Trypanosoma cruzi Acetyltransferase, putative (Tc00.1047053504867.40)

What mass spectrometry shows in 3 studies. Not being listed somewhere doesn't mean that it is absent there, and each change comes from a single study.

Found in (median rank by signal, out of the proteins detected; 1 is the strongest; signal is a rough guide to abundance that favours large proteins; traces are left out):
epimastigotes	#870 of 7500 (1 study)
amastigotes	#1200 of 4700 (1 study)
cultured cells	#920 of 2600 (2 studies, 880 to 960)
cultured cells (Trypanosoma cruzi with Rattus norvegicus)	#1500 of 3100 (1 study)
trypomastigotes	#1500 of 3400 (1 study)

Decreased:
metacyclic trypomastigotes vs epimastigotes — Trypanosoma cruzi Sylvio X10 metacyclic trypomastigotes purified from culture vs Trypanosoma cruzi Sylvio X10 epimastigotes from axenic culture — 1.5× (n=4)
amastigotes vs epimastigotes — Trypanosoma cruzi Sylvio X10 amastigotes purified from infected H9-C2 cardiomyocyte cultures vs Trypanosoma cruzi Sylvio X10 epimastigotes from axenic culture — 2.2× (n=4)
cell-derived trypomastigotes vs epimastigotes — Trypanosoma cruzi Sylvio X10 cell culture-derived trypomastigotes from infected H9-C2 cardiomyocyte cultures vs Trypanosoma cruzi Sylvio X10 epimastigotes from axenic culture — 1.5× (n=4)